## OVA4 Tryptophan--tRNA ligase, chloroplastic/mitochondrial in Arabidopsis thaliana

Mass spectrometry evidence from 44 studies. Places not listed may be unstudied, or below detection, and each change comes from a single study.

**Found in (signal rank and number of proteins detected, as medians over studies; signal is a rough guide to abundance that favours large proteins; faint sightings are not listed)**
• shoot [no. 1200 of 4400 (5 studies, 770 to 1900)]
• whole plant [no. 1500 of 4600 (5 studies, 1400 to 2700)]
• leaf [no. 1200 of 2800 (11 studies, middle half 1100 to 1400)]
• rosette [no. 1400 of 3800 (3 studies, 1100 to 1500)]
• seedling [no. 1600 of 4300 (17 studies, middle half 1300 to 2000)]
• seedling (Arabidopsis thaliana with Actinacidiphila cocklensis) [no. 1200 of 2400 (1 study)]
• seedling (Arabidopsis thaliana with Actinacidiphila bryophytorum) [no. 1200 of 2400 (1 study)]
• seed [no. 2900 of 7800 (1 study)]
• leaf epidermis (Arabidopsis thaliana with Fusarium graminearum) [no. 2400 of 3600 (1 study)]

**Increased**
• whole seedlings of Arabidopsis thaliana Col-0 grown 3 days in the dark | 12 h white light vs 0 h (etiolated) | 2× (n=3)
• whole seedlings of Arabidopsis thaliana Col-0 grown 3 days in the dark | 24 h white light vs 0 h (etiolated) | 3.6× (n=3)
• whole seedlings of Arabidopsis thaliana Col-0 grown 3 days in the dark | 48 h white light vs 0 h (etiolated) | 5.1× (n=3)
• whole seedlings of Arabidopsis thaliana Col-0 grown 3 days in the dark | 72 h white light vs 0 h (etiolated) | 8× (n=3)
• whole seedlings of Arabidopsis thaliana Col-0 grown 3 days in the dark | 96 h white light vs 0 h (etiolated) | 8× (n=3)
• axenic Arabidopsis thaliana seedlings grown in vitro for 24 days | chs5 mutant vs Col-0 wild type, both mock-inoculated | 1.8× (n=3)
• Arabidopsis thaliana cell suspension cultures | light-grown vs dark-grown | 1.8× (n=4)

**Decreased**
• rosette leaves of Arabidopsis thaliana Col-0 plants | combined high light and chilling stress (72 h) vs control conditions, in Col-0 | 1.5× (n=3)
• leaves of 28-day-old Arabidopsis thaliana plants | pNHP2 line vs wild type | 1.5× (n=3)
• seedlings of Arabidopsis thaliana Col-0 | 150 mM NaCl for 2 days vs untreated, in Col-0 | 2× (n=3)
• 6-day-old Arabidopsis thaliana Col-0 seedlings | lincomycin vs untreated, in Col-0 | 2× (n=3)
• Arabidopsis thaliana Col-0 plants | nitrogen starvation vs control with nitrogen | 3.7× (n=4)
• Arabidopsis thaliana plants | nitrogen starvation vs control with nitrogen, in atg5 knockout | 4× (n=4)
• Arabidopsis thaliana plants | nitrogen starvation vs control with nitrogen, in atg7 knockout | 2.8× (n=4)
• Arabidopsis thaliana plants | nitrogen starvation vs control with nitrogen, in atg8 nine-gene mutant | 3.1× (n=4)

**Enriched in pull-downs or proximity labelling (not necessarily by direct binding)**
• streptavidin pull-downs of mitochondria from Arabidopsis thaliana root cell cultures | MTF BirA mitochondrial pull-down vs wild-type control pull-down | 2.4× (n=3)